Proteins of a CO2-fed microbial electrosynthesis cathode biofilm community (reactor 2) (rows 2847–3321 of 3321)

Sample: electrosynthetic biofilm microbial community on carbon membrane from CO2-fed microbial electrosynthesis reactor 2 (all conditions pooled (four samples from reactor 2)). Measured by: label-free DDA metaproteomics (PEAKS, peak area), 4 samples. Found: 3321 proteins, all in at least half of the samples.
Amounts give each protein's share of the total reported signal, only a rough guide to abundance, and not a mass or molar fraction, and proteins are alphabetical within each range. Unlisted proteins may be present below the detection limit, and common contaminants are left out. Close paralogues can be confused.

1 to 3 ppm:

| gene or accession | name |
| --- | --- |
| CIMENPAC_00002 | Membrane lipoprotein TmpC |
| CIMENPAC_03410 | NAD(P)-specific glutamate dehydrogenase |
| CIMENPAC_05124 | TonB-dependent receptor P3 |
| CIMENPAC_05250 | 50S ribosomal protein L11 |
| CIMENPAC_06157 | hypothetical protein |
| CIMENPAC_08468 | Phosphocarrier protein HPr |
| CIMENPAC_09702 | 50S ribosomal protein L11 |
| CIMENPAC_09935 | hypothetical protein |
| CIMENPAC_100340 | Putative amino-acid ABC transporter-binding protein YhdW |
| CIMENPAC_102870 | hypothetical protein |
| CIMENPAC_102871 | hypothetical protein |
| CIMENPAC_102873 | TonB-dependent receptor P26 |
| CIMENPAC_102932 | Pyruvate phosphate dikinase |
| CIMENPAC_105337 | hypothetical protein |
| CIMENPAC_105339 | hypothetical protein |
| CIMENPAC_10707 | hypothetical protein |
| CIMENPAC_107926 | hypothetical protein |
| CIMENPAC_108092 | Phosphoserine aminotransferase |
| CIMENPAC_10819 | hypothetical protein |
| CIMENPAC_109046 | TonB-dependent receptor P26 |
| CIMENPAC_110328 | 50S ribosomal protein L7/L12 |
| CIMENPAC_11093 | hypothetical protein |
| CIMENPAC_110978 | 2 3-bisphosphoglycerate-dependent phosphoglycerate mutase |
| CIMENPAC_11136 | Cytidylate kinase |
| CIMENPAC_111560 | 2 3-bisphosphoglycerate-dependent phosphoglycerate mutase |
| CIMENPAC_11281 | Glutamate-1-semialdehyde 2 1-aminomutase |
| CIMENPAC_114715 | putative amino-acid-binding protein YxeM |
| CIMENPAC_114731 | 6 7-dimethyl-8-ribityllumazine synthase |
| CIMENPAC_116479 | Response regulator MprA |
| CIMENPAC_11664 | Oligopeptide transport ATP-binding protein OppF |
| CIMENPAC_11882 | Metalloprotease TldD |
| CIMENPAC_120231 | hypothetical protein |
| CIMENPAC_120232 | hypothetical protein |
| CIMENPAC_12351 | hypothetical protein |
| CIMENPAC_12378 | hypothetical protein |
| CIMENPAC_12435 | hypothetical protein |
| CIMENPAC_124463 | hypothetical protein |
| CIMENPAC_126426 | Aldehyde oxidoreductase |
| CIMENPAC_127055 | Bifunctional purine biosynthesis protein PurH |
| CIMENPAC_12912 | 50S ribosomal protein L11 |
| CIMENPAC_130312 | Protein translocase subunit SecD |
| CIMENPAC_13050 | 1-pyrroline-5-carboxylate dehydrogenase |
| CIMENPAC_130646 | hypothetical protein |
| CIMENPAC_131408 | TonB-dependent receptor SusC |
| CIMENPAC_131990 | Elongation factor Tu |
| CIMENPAC_131994 | 50S ribosomal protein L11 |
| CIMENPAC_132555 | NAD(P)-specific glutamate dehydrogenase |
| CIMENPAC_132703 | 2 3-bisphosphoglycerate-dependent phosphoglycerate mutase |
| CIMENPAC_132984 | hypothetical protein |
| CIMENPAC_133099 | hypothetical protein |
| CIMENPAC_133373 | TonB-dependent receptor P3 |
| CIMENPAC_13574 | Protein translocase subunit SecD |
| CIMENPAC_13730 | Bifunctional purine biosynthesis protein PurH |
| CIMENPAC_13735 | hypothetical protein |
| CIMENPAC_138491 | Acryloyl-CoA reductase electron transfer subunit beta |
| CIMENPAC_139613 | hypothetical protein |
| CIMENPAC_140613 | 50S ribosomal protein L2 |
| CIMENPAC_147302 | hypothetical protein |
| CIMENPAC_147934 | Rubredoxin-oxygen oxidoreductase |
| CIMENPAC_14802 | 2 3-bisphosphoglycerate-dependent phosphoglycerate mutase |
| CIMENPAC_148184 | hypothetical protein |
| CIMENPAC_148254 | S-adenosylmethionine synthase |
| CIMENPAC_152090 | hypothetical protein |
| CIMENPAC_15264 | Delta-aminolevulinic acid dehydratase |
| CIMENPAC_15272 | Aspartate--tRNA(Asp/Asn) ligase |
| CIMENPAC_15399 | Phosphoribosylaminoimidazole-succinocarboxamide synthase |
| CIMENPAC_154641 | putative amino acid permease YhdG |
| CIMENPAC_156454 | Aconitate/2-methylaconitate hydratase |
| CIMENPAC_156502 | hypothetical protein |
| CIMENPAC_158108 | hypothetical protein |
| CIMENPAC_163263 | 50S ribosomal protein L11 |
| CIMENPAC_164933 | NADH oxidase |
| CIMENPAC_166915 | Anaerobic nitric oxide reductase flavorubredoxin |
| CIMENPAC_168477 | putative protein |
| CIMENPAC_169904 | Isocitrate lyase |
| CIMENPAC_170640 | Modulator of FtsH protease HflC |
| CIMENPAC_170710 | Histidinol-phosphate aminotransferase |
| CIMENPAC_171216 | GTP-sensing transcriptional pleiotropic repressor CodY |
| CIMENPAC_171322 | 60 kDa chaperonin 2 |
| CIMENPAC_172222 | Transcription termination factor Rho |
| CIMENPAC_173201 | Phosphoglycerate kinase |
| CIMENPAC_173952 | V-type sodium ATPase catalytic subunit A |
| CIMENPAC_175740 | Pyruvate:ferredoxin oxidoreductase |
| CIMENPAC_175995 | Phosphoenolpyruvate carboxykinase |
| CIMENPAC_176250 | Bifunctional purine biosynthesis protein PurH |
| CIMENPAC_176267 | Fused isobutyryl-CoA mutase |
| CIMENPAC_176731 | Inositol 2-dehydrogenase/D-chiro-inositol 3-dehydrogenase |
| CIMENPAC_177449 | Bifunctional purine biosynthesis protein PurH |
| CIMENPAC_177460 | Fused isobutyryl-CoA mutase |
| CIMENPAC_19010 | Peptidase T |
| CIMENPAC_21893 | putative protein |
| CIMENPAC_24171 | 2 3-bisphosphoglycerate-dependent phosphoglycerate mutase |
| CIMENPAC_24730 | hypothetical protein |
| CIMENPAC_25969 | Fructose-bisphosphate aldolase |
| CIMENPAC_27241 | Glycine cleavage system H protein |
| CIMENPAC_28068 | L-2-hydroxyglutarate dehydrogenase |
| CIMENPAC_28095 | hypothetical protein |
| CIMENPAC_28107 | L-xylulose/3-keto-L-gulonate kinase |
| CIMENPAC_28166 | Coenzyme A disulfide reductase |
| CIMENPAC_28651 | Aldehyde-alcohol dehydrogenase |
| CIMENPAC_28796 | Cysteine--tRNA ligase |
| CIMENPAC_28899 | Adenylosuccinate lyase |
| CIMENPAC_30254 | hypothetical protein |
| CIMENPAC_30358 | 1-deoxy-D-xylulose 5-phosphate reductoisomerase |
| CIMENPAC_32147 | Trifunctional nucleotide phosphoesterase protein YfkN |
| CIMENPAC_32913 | Enolase |
| CIMENPAC_33482 | Uronate isomerase |
| CIMENPAC_34142 | Phosphoserine aminotransferase |
| CIMENPAC_36126 | Ribosome-associated ATPase |
| CIMENPAC_37205 | hypothetical protein |
| CIMENPAC_40338 | hypothetical protein |
| CIMENPAC_40657 | Ion-translocating oxidoreductase complex subunit C |
| CIMENPAC_40741 | Bacterioferritin |
| CIMENPAC_43268 | putative epimerase/dehydratase |
| CIMENPAC_44093 | TonB-dependent receptor P3 |
| CIMENPAC_45054 | Membrane lipoprotein TmpC |
| CIMENPAC_45466 | Protein translocase subunit SecD |
| CIMENPAC_46253 | Outer membrane protein assembly factor BamA |
| CIMENPAC_46358 | Chaperone protein ClpB |
| CIMENPAC_46520 | Protein LemA |
| CIMENPAC_48216 | hypothetical protein |
| CIMENPAC_50503 | hypothetical protein |
| CIMENPAC_51246 | hypothetical protein |
| CIMENPAC_51422 | hypothetical protein |
| CIMENPAC_51596 | Serine/threonine-protein kinase PrkC |
| CIMENPAC_51691 | Propanediol utilization protein PduU |
| CIMENPAC_51905 | 50S ribosomal protein L10 |
| CIMENPAC_51922 | Light-independent protochlorophyllide reductase iron-sulfur ATP-binding protein |
| CIMENPAC_52113 | Ribose-phosphate pyrophosphokinase |
| CIMENPAC_52143 | hypothetical protein |
| CIMENPAC_52581 | Fructose-6-phosphate aldolase 1 |
| CIMENPAC_54517 | hypothetical protein |
| CIMENPAC_55655 | hypothetical protein |
| CIMENPAC_55867 | hypothetical protein |
| CIMENPAC_55876 | Methionine synthase |
| CIMENPAC_56183 | hypothetical protein |
| CIMENPAC_56246 | 50S ribosomal protein L18 |
| CIMENPAC_56309 | putative PIN and TRAM-domain containing protein YacL |
| CIMENPAC_56623 | Glycogen phosphorylase |
| CIMENPAC_56788 | Single-stranded DNA-binding protein |
| CIMENPAC_57070 | hypothetical protein |
| CIMENPAC_57534 | hypothetical protein |
| CIMENPAC_57690 | D-threonate 4-phosphate dehydrogenase |
| CIMENPAC_57712 | p-aminobenzoyl-glutamate hydrolase subunit A |
| CIMENPAC_57815 | Putative xanthine dehydrogenase molybdenum-binding subunit XdhA |
| CIMENPAC_57954 | hypothetical protein |
| CIMENPAC_58077 | Putative niacin/nicotinamide transporter NaiP |
| CIMENPAC_59329 | Ferric uptake regulation protein |
| CIMENPAC_59361 | Tyrosine--tRNA ligase |
| CIMENPAC_59684 | hypothetical protein |
| CIMENPAC_59732 | Cobyric acid synthase |
| CIMENPAC_59739 | Cobalt-precorrin-4 C(11)-methyltransferase |
| CIMENPAC_62250 | TonB-dependent receptor P3 |
| CIMENPAC_62437 | TonB-dependent receptor P3 |
| CIMENPAC_62826 | TonB-dependent receptor SusC |
| CIMENPAC_62911 | TonB-dependent receptor P26 |
| CIMENPAC_63523 | hypothetical protein |
| CIMENPAC_63673 | Putative amino-acid ABC transporter-binding protein YhdW |
| CIMENPAC_64300 | putative phosphomannomutase |
| CIMENPAC_64397 | hypothetical protein |
| CIMENPAC_64571 | Methionine aminopeptidase 1 mitochondrial |
| CIMENPAC_64593 | RNA polymerase-binding transcription factor DksA |
| CIMENPAC_64666 | Putative diacyglycerol O-acyltransferase |
| CIMENPAC_64822 | Chorismate synthase |
| CIMENPAC_64824 | 3-dehydroquinate synthase |
| CIMENPAC_64843 | HTH-type transcriptional regulator SgrR |
| CIMENPAC_64994 | hypothetical protein |
| CIMENPAC_65038 | Acetylglutamate kinase |
| CIMENPAC_65117 | Phosphopantetheine adenylyltransferase |
| CIMENPAC_65171 | 3-oxoacyl-[acyl-carrier-protein] synthase 3 |
| CIMENPAC_65853 | putative protein YpbG |
| CIMENPAC_65904 | ATP-dependent 6-phosphofructokinase |
| CIMENPAC_66021 | Threonine synthase |
| CIMENPAC_66201 | 2-aminoadipate transaminase |
| CIMENPAC_66361 | 30S ribosomal protein S6 |
| CIMENPAC_66371 | Ornithine carbamoyltransferase |
| CIMENPAC_66497 | hypothetical protein |
| CIMENPAC_66517 | hypothetical protein |
| CIMENPAC_66536 | hypothetical protein |
| CIMENPAC_66543 | hypothetical protein |
| CIMENPAC_68864 | hypothetical protein |
| CIMENPAC_73283 | hypothetical protein |
| CIMENPAC_73451 | Bifunctional purine biosynthesis protein PurH |
| CIMENPAC_74142 | hypothetical protein |
| CIMENPAC_75923 | Enolase |
| CIMENPAC_76713 | V-type sodium ATPase catalytic subunit A |
| CIMENPAC_77999 | Riboflavin biosynthesis protein RibBA |
| CIMENPAC_78275 | 50S ribosomal protein L11 |
| CIMENPAC_78628 | hypothetical protein |
| CIMENPAC_79754 | hypothetical protein |
| CIMENPAC_83966 | Methyl-accepting chemotaxis protein McpA |
| CIMENPAC_84672 | Fused isobutyryl-CoA mutase |
| CIMENPAC_88004 | 6 7-dimethyl-8-ribityllumazine synthase |
| CIMENPAC_89336 | 50S ribosomal protein L11 |
| CIMENPAC_91524 | 50S ribosomal protein L11 |
| CIMENPAC_91831 | Multiple sugar-binding periplasmic receptor ChvE |
| CIMENPAC_92707 | NAD(P)-specific glutamate dehydrogenase |
| CIMENPAC_95220 | Putative ABC transporter substrate-binding protein YesO |
| CIMENPAC_96721 | Phosphate acetyltransferase |
| CIMENPAC_98359 | Fused isobutyryl-CoA mutase |
| CIMENPAC_98638 | Chaperone protein DnaK |
| CIMENPAC_98886 | Elongation factor G 2 |
| CIMENPAC_99778 | Na(+)-translocating NADH-quinone reductase subunit F |

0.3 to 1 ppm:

| gene or accession | name |
| --- | --- |
| CIMENPAC_00161 | Putative aminoacrylate peracid reductase RutC |
| CIMENPAC_01309 | putative protein |
| CIMENPAC_02496 | Peptide transporter CstA |
| CIMENPAC_03750 | Fructose-bisphosphate aldolase |
| CIMENPAC_03780 | hypothetical protein |
| CIMENPAC_03800 | hypothetical protein |
| CIMENPAC_05911 | Pyruvate:ferredoxin oxidoreductase |
| CIMENPAC_06425 | 3-hydroxybutyryl-CoA dehydrogenase |
| CIMENPAC_06996 | hypothetical protein |
| CIMENPAC_07640 | 2 3-diketo-L-gulonate-binding periplasmic protein YiaO |
| CIMENPAC_08920 | Aldose 1-epimerase |
| CIMENPAC_09143 | Propionyl-CoA carboxylase beta chain |
| CIMENPAC_09312 | Quinone reductase |
| CIMENPAC_09817 | TonB-dependent receptor P3 |
| CIMENPAC_100475 | hypothetical protein |
| CIMENPAC_102834 | Alpha-L-rhamnosidase |
| CIMENPAC_107261 | Protein RecA |
| CIMENPAC_11036 | Orotate phosphoribosyltransferase |
| CIMENPAC_11081 | Inosine-5'-monophosphate dehydrogenase |
| CIMENPAC_11125 | hypothetical protein |
| CIMENPAC_11185 | hypothetical protein |
| CIMENPAC_112318 | Elongation factor Tu |
| CIMENPAC_112588 | Succinate-semialdehyde dehydrogenase |
| CIMENPAC_11352 | hypothetical protein |
| CIMENPAC_11410 | UDP-glucose 4-epimerase |
| CIMENPAC_11685 | Translation initiation factor IF-2 |
| CIMENPAC_11691 | Threonine synthase |
| CIMENPAC_117329 | hypothetical protein |
| CIMENPAC_11749 | hypothetical protein |
| CIMENPAC_11753 | Lon protease |
| CIMENPAC_11894 | Copper-exporting P-type ATPase B |
| CIMENPAC_11923 | hypothetical protein |
| CIMENPAC_11998 | hypothetical protein |
| CIMENPAC_12018 | Hydroxyethylthiazole kinase |
| CIMENPAC_12150 | DNA topoisomerase 6 subunit A |
| CIMENPAC_12155 | Oxaloacetate decarboxylase alpha chain |
| CIMENPAC_12209 | hypothetical protein |
| CIMENPAC_12241 | hypothetical protein |
| CIMENPAC_123072 | Phage shock protein A |
| CIMENPAC_12350 | hypothetical protein |
| CIMENPAC_123559 | Chaperone protein DnaK |
| CIMENPAC_124409 | Phosphoglucomutase |
| CIMENPAC_124562 | hypothetical protein |
| CIMENPAC_12893 | hypothetical protein |
| CIMENPAC_131103 | 60 kDa chaperonin |
| CIMENPAC_131292 | 1-pyrroline-5-carboxylate dehydrogenase |
| CIMENPAC_131885 | Catalase |
| CIMENPAC_131997 | 50S ribosomal protein L7/L12 |
| CIMENPAC_132987 | hypothetical protein |
| CIMENPAC_133374 | SusD-like protein P38 |
| CIMENPAC_133471 | hypothetical protein |
| CIMENPAC_133546 | Glycosyl hydrolase family 109 protein 1 |
| CIMENPAC_136781 | 3-hydroxybutyryl-CoA dehydrogenase |
| CIMENPAC_138494 | 3-hydroxybutyryl-CoA dehydrogenase |
| CIMENPAC_141777 | hypothetical protein |
| CIMENPAC_143426 | Threonine--tRNA ligase 1 |
| CIMENPAC_147072 | hypothetical protein |
| CIMENPAC_147761 | putative M18 family aminopeptidase 1 |
| CIMENPAC_14819 | hypothetical protein |
| CIMENPAC_148847 | Response regulator MprA |
| CIMENPAC_148932 | hypothetical protein |
| CIMENPAC_150214 | 30S ribosomal protein S9 |
| CIMENPAC_150316 | 50S ribosomal protein L2 |
| CIMENPAC_15123 | DNA-directed RNA polymerase subunit beta |
| CIMENPAC_151466 | A-adding tRNA nucleotidyltransferase |
| CIMENPAC_152818 | Protein translocase subunit SecA |
| CIMENPAC_156081 | Threonine synthase |
| CIMENPAC_156899 | 60 kDa chaperonin 1 |
| CIMENPAC_158014 | Leu/Ile/Val-binding protein |
| CIMENPAC_158960 | Pyruvate phosphate dikinase |
| CIMENPAC_161609 | Fructose-1 6-bisphosphatase class 2 |
| CIMENPAC_163643 | hypothetical protein |
| CIMENPAC_164110 | Ribosome-binding ATPase YchF |
| CIMENPAC_165569 | hypothetical protein |
| CIMENPAC_166805 | Transcription termination factor Rho |
| CIMENPAC_166810 | Multifunctional 2-oxoglutarate metabolism enzyme |
| CIMENPAC_169085 | Glyceraldehyde-3-phosphate dehydrogenase |
| CIMENPAC_169905 | Malate synthase |
| CIMENPAC_172203 | Cobalamin biosynthesis protein CbiB |
| CIMENPAC_172437 | Kynurenine formamidase |
| CIMENPAC_173368 | hypothetical protein |
| CIMENPAC_173433 | Isoleucine--tRNA ligase |
| CIMENPAC_17499 | 2-aminoadipate transaminase |
| CIMENPAC_176551 | hypothetical protein |
| CIMENPAC_176600 | Response regulator MprA |
| CIMENPAC_177000 | Malate dehydrogenase |
| CIMENPAC_19093 | S-adenosylmethionine synthase |
| CIMENPAC_19167 | Cysteine synthase |
| CIMENPAC_21235 | Adenosylhomocysteinase |
| CIMENPAC_23596 | Propionyl-CoA carboxylase beta chain |
| CIMENPAC_28382 | hypothetical protein |
| CIMENPAC_28844 | Inosine-5'-monophosphate dehydrogenase |
| CIMENPAC_29680 | Protein RecA |
| CIMENPAC_29684 | hypothetical protein |
| CIMENPAC_30010 | Iron-sulfur cluster carrier protein |
| CIMENPAC_31786 | hypothetical protein |
| CIMENPAC_32298 | Leu/Ile/Val-binding protein |
| CIMENPAC_32930 | hypothetical protein |
| CIMENPAC_33021 | hypothetical protein |
| CIMENPAC_33114 | Aspartate ammonia-lyase |
| CIMENPAC_34494 | 50S ribosomal protein L11 |
| CIMENPAC_37809 | Protein RecA |
| CIMENPAC_39061 | Butyryl-CoA:acetate CoA-transferase |
| CIMENPAC_39661 | hypothetical protein |
| CIMENPAC_40676 | sn-glycerol-3-phosphate-binding periplasmic protein UgpB |
| CIMENPAC_40757 | Succinate--CoA ligase |
| CIMENPAC_42564 | Protein translocase subunit SecA |
| CIMENPAC_42568 | Glutamine-binding periplasmic protein |
| CIMENPAC_44179 | Protein RecA |
| CIMENPAC_46551 | Serine acetyltransferase |
| CIMENPAC_47339 | Protein RecA |
| CIMENPAC_48167 | Cytosol aminopeptidase |
| CIMENPAC_48234 | 1-(5-phosphoribosyl)-5-[(5-phosphoribosylamino)methylideneamino] imidazole-4-carboxamide isomerase |
| CIMENPAC_49276 | Elongation factor G |
| CIMENPAC_49678 | putative protein |
| CIMENPAC_50691 | SusD-like protein P2 |
| CIMENPAC_50699 | N-acetylglucosamine-6-phosphate deacetylase |
| CIMENPAC_51476 | hypothetical protein |
| CIMENPAC_51850 | Protein translocase subunit SecDF |
| CIMENPAC_51907 | 50S ribosomal protein L11 |
| CIMENPAC_52256 | hypothetical protein |
| CIMENPAC_52506 | CTP synthase |
| CIMENPAC_52592 | Glutamine synthetase |
| CIMENPAC_52854 | O-acetyl-L-homoserine sulfhydrylase |
| CIMENPAC_54364 | Outer membrane protein A |
| CIMENPAC_55311 | hypothetical protein |
| CIMENPAC_55312 | TonB-dependent receptor P26 |
| CIMENPAC_55646 | Methyl-accepting chemotaxis protein McpB |
| CIMENPAC_56075 | Oligopeptide-binding protein AppA |
| CIMENPAC_56134 | Toxin-antitoxin biofilm protein TabA |
| CIMENPAC_56188 | Putative aliphatic sulfonates-binding protein |
| CIMENPAC_56208 | Glutamine--fructose-6-phosphate aminotransferase [isomerizing] |
| CIMENPAC_56601 | hypothetical protein |
| CIMENPAC_57071 | Cobalt-precorrin-2 C(20)-methyltransferase |
| CIMENPAC_57187 | putative protein |
| CIMENPAC_59095 | Glyoxylate/hydroxypyruvate reductase B |
| CIMENPAC_59313 | hypothetical protein |
| CIMENPAC_59320 | Iron-sulfur cluster assembly scaffold protein IscU |
| CIMENPAC_59470 | Homoserine dehydrogenase |
| CIMENPAC_59591 | Uridylate kinase |
| CIMENPAC_59600 | CheY-P phosphatase CheC |
| CIMENPAC_59629 | hypothetical protein |
| CIMENPAC_59673 | Malonyl CoA-acyl carrier protein transacylase |
| CIMENPAC_59911 | Cell shape-determining protein MreB |
| CIMENPAC_59934 | Methylmalonyl-CoA mutase |
| CIMENPAC_59954 | hypothetical protein |
| CIMENPAC_60028 | ATP-dependent Clp protease ATP-binding subunit ClpX |
| CIMENPAC_60635 | Diaminopimelate decarboxylase |
| CIMENPAC_60827 | Glyceraldehyde-3-phosphate dehydrogenase A |
| CIMENPAC_61506 | hypothetical protein |
| CIMENPAC_64678 | Tryptophan--tRNA ligase 2 |
| CIMENPAC_64680 | hypothetical protein |
| CIMENPAC_64687 | hypothetical protein |
| CIMENPAC_64812 | Histidine--tRNA ligase |
| CIMENPAC_64840 | Ribulose-phosphate 3-epimerase |
| CIMENPAC_65051 | Dihydroxyacetone phosphatase |
| CIMENPAC_65087 | Ferredoxin--NADP reductase |
| CIMENPAC_65198 | Oleate hydratase |
| CIMENPAC_65509 | hypothetical protein |
| CIMENPAC_65539 | Ribosome-binding ATPase YchF |
| CIMENPAC_65591 | Phospho-2-dehydro-3-deoxyheptonate aldolase |
| CIMENPAC_65632 | Phosphoribosylformylglycinamidine synthase |
| CIMENPAC_65671 | hypothetical protein |
| CIMENPAC_65737 | PTS system fructose-specific EIIABC component |
| CIMENPAC_65849 | hypothetical protein |
| CIMENPAC_65866 | hypothetical protein |
| CIMENPAC_65956 | hypothetical protein |
| CIMENPAC_65997 | hypothetical protein |
| CIMENPAC_66204 | Thioredoxin 1 |
| CIMENPAC_67190 | hypothetical protein |
| CIMENPAC_67854 | Enolase |
| CIMENPAC_68789 | 2-oxoglutarate oxidoreductase subunit KorA |
| CIMENPAC_71658 | DNA topoisomerase 1 |
| CIMENPAC_77918 | TonB-dependent receptor P3 |
| CIMENPAC_80824 | hypothetical protein |
| CIMENPAC_81062 | Ribonuclease |
| CIMENPAC_82607 | Tryptophan synthase beta chain |
| CIMENPAC_84165 | Rubredoxin-NAD(+) reductase |
| CIMENPAC_84992 | TonB-dependent receptor SusC |
| CIMENPAC_86591 | Elongation factor Tu |
| CIMENPAC_88545 | Nickel-binding periplasmic protein |
| CIMENPAC_89147 | TonB-dependent receptor P26 |
| CIMENPAC_89868 | L-fucose isomerase |
| CIMENPAC_90999 | hypothetical protein |
| CIMENPAC_91338 | DNA-directed RNA polymerase subunit alpha |
| CIMENPAC_91497 | Protein RecA |
| CIMENPAC_91575 | Enolase |
| CIMENPAC_92238 | Anaerobic nitric oxide reductase flavorubredoxin |
| CIMENPAC_93153 | hypothetical protein |
| CIMENPAC_97316 | Phosphoglucomutase |
| CIMENPAC_98547 | hypothetical protein |
| CIMENPAC_98657 | hypothetical protein |

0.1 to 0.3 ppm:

| gene or accession | protein |
| --- | --- |
| CIMENPAC_02493 | Efflux pump membrane transporter BepE |
| CIMENPAC_04261 | S-adenosylmethionine synthase |
| CIMENPAC_04990 | 50S ribosomal protein L14 |
| CIMENPAC_05249 | 50S ribosomal protein L1 |
| CIMENPAC_05361 | Pyrophosphate--fructose 6-phosphate 1-phosphotransferase |
| CIMENPAC_10971 | Meso-diaminopimelate D-dehydrogenase |
| CIMENPAC_111656 | hypothetical protein |
| CIMENPAC_111847 | hypothetical protein |
| CIMENPAC_11723 | Glutamine--fructose-6-phosphate aminotransferase [isomerizing] |
| CIMENPAC_11990 | Carbamoyl-phosphate synthase large chain |
| CIMENPAC_121414 | Leucine- isoleucine- valine- threonine- and alanine-binding protein |
| CIMENPAC_12389 | Isoleucine--tRNA ligase |
| CIMENPAC_131150 | hypothetical protein |
| CIMENPAC_131680 | Phosphoglycerate kinase |
| CIMENPAC_131995 | 50S ribosomal protein L1 |
| CIMENPAC_134863 | Putative flagellin YvzB |
| CIMENPAC_13573 | Dipeptidyl carboxypeptidase |
| CIMENPAC_13907 | hypothetical protein |
| CIMENPAC_149277 | Putative ABC transporter substrate-binding protein YesO |
| CIMENPAC_152552 | Aminomethyltransferase |
| CIMENPAC_15281 | Proline--tRNA ligase |
| CIMENPAC_154031 | Phosphoglycerate kinase |
| CIMENPAC_156242 | 2 3-diketo-L-gulonate-binding periplasmic protein YiaO |
| CIMENPAC_15743 | 60 kDa chaperonin |
| CIMENPAC_162861 | Glyceraldehyde-3-phosphate dehydrogenase A |
| CIMENPAC_165919 | Heme-binding protein A |
| CIMENPAC_21084 | 50S ribosomal protein L5 |
| CIMENPAC_21121 | Polyribonucleotide nucleotidyltransferase |
| CIMENPAC_22718 | NAD-specific glutamate dehydrogenase |
| CIMENPAC_24014 | Cytosol non-specific dipeptidase |
| CIMENPAC_28264 | hypothetical protein |
| CIMENPAC_28811 | 2-oxoisovalerate dehydrogenase subunit beta |
| CIMENPAC_30387 | Valine--tRNA ligase |
| CIMENPAC_37793 | 50S ribosomal protein L14 |
| CIMENPAC_39811 | Cytosol non-specific dipeptidase |
| CIMENPAC_44658 | hypothetical protein |
| CIMENPAC_47801 | Malate dehydrogenase |
| CIMENPAC_51606 | hypothetical protein |
| CIMENPAC_52255 | Outer membrane protein assembly factor BamB |
| CIMENPAC_58011 | hypothetical protein |
| CIMENPAC_58706 | Cadmium-transporting ATPase |
| CIMENPAC_58939 | Threonine synthase |
| CIMENPAC_59544 | Protein RecA |
| CIMENPAC_61728 | Dipeptidyl carboxypeptidase |
| CIMENPAC_64814 | hypothetical protein |
| CIMENPAC_65086 | Ion-translocating oxidoreductase complex subunit B |
| CIMENPAC_65709 | Mannose-6-phosphate isomerase |
| CIMENPAC_65767 | GTP-binding protein TypA/BipA |
| CIMENPAC_67596 | hypothetical protein |
| CIMENPAC_68390 | Pyruvate:ferredoxin oxidoreductase |
| CIMENPAC_68895 | Phosphoserine aminotransferase |
| CIMENPAC_75396 | Trigger factor |
| CIMENPAC_75984 | 50S ribosomal protein L14 |
| CIMENPAC_78276 | 50S ribosomal protein L1 |
| CIMENPAC_81522 | Nitric oxide reductase |
| CIMENPAC_91523 | 50S ribosomal protein L1 |

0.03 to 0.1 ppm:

| id | protein |
| --- | --- |
| CIMENPAC_03504 | Phosphoglucomutase |
| CIMENPAC_04695 | hypothetical protein |
| CIMENPAC_05264 | Chaperone protein DnaK |
| CIMENPAC_09688 | Chaperone protein DnaK |
| CIMENPAC_11610 | hypothetical protein |
| CIMENPAC_12008 | DNA-directed RNA polymerase subunit beta' |
| CIMENPAC_12139 | Metalloprotease PmbA |
| CIMENPAC_128608 | V-type sodium ATPase catalytic subunit A |
| CIMENPAC_12950 | Chaperone protein DnaK |
| CIMENPAC_131038 | hypothetical protein |
| CIMENPAC_131979 | Chaperone protein DnaK |
| CIMENPAC_160083 | hypothetical protein |
| CIMENPAC_165032 | Chaperone protein DnaK |
| CIMENPAC_21239 | Glutamine synthetase |
| CIMENPAC_21717 | Triosephosphate isomerase |
| CIMENPAC_40131 | Alpha-L-rhamnosidase |
| CIMENPAC_50689 | hypothetical protein |
| CIMENPAC_57725 | Allantoinase |
| CIMENPAC_58045 | Flagellar hook-associated protein 1 |
| CIMENPAC_64775 | hypothetical protein |
| CIMENPAC_65874 | hypothetical protein |
| CIMENPAC_78242 | Chaperone protein DnaK |
| CIMENPAC_89301 | Chaperone protein DnaK |
| CIMENPAC_90830 | hypothetical protein |